# Adam12 Protein Adam12 in Rattus norvegicus [F1M9Z9]

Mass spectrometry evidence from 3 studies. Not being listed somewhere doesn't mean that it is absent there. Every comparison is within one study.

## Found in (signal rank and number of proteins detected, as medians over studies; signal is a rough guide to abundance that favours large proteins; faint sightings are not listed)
bone marrow mesenchymal stromal cells | #3200 of 7300 (1 study)

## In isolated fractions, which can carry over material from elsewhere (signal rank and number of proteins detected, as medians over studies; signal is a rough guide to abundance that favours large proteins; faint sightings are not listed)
L6 myoblasts, membranes | #190 of 6200 (1 study)

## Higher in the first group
neonatal rat ventricular myocytes in culture | Tbx18 transduction vs GFP transduction | 1.9x (n=5)

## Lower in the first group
membrane-enriched fraction of rat L6 myoblast cell line differentiated into myotubes | 1 day of differentiation vs undifferentiated myoblasts | 1.9x (n=3)
membrane-enriched fraction of rat L6 myoblast cell line differentiated into myotubes | 3 days of differentiation vs undifferentiated myoblasts | 3.6x (n=3)
membrane-enriched fraction of rat L6 myoblast cell line differentiated into myotubes | 7-day myotubes vs undifferentiated myoblasts | 7.6x (n=3)